Title: CHLRE_03g191950v5 RimM N-terminal domain-containing protein in Chlamydomonas reinhardtii

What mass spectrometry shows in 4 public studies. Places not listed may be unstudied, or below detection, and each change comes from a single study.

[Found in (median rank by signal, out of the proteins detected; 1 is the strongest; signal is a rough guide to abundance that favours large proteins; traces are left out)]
cultured cells  no. 3800 of 9200 (2 studies, 2900 to 4700)

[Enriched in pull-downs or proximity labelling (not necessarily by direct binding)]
HA-tagged uL5 pull-down (chloramphenicol) vs untagged control pull-down — anti-HA pull-downs from Chlamydomonas reinhardtii cells — 20-fold (n=3)
HA-tagged uS3 pull-down (chloramphenicol) vs wild-type untagged control pull-down — anti-HA pull-downs from Chlamydomonas reinhardtii cells — quantified only in uS3 chloramphenicol (n=3)
uL5c-HA pull-down vs untagged control, both at 25 °C — anti-HA pull-downs of plastid ribosomes (uL5c-HA) from Chlamydomonas reinhardtii CC-1690 cells vs anti-HA pull-downs from Chlamydomonas reinhardtii CC-1690 cells without HA-tagged protein — quantified only in L5-HA 25C (n=3)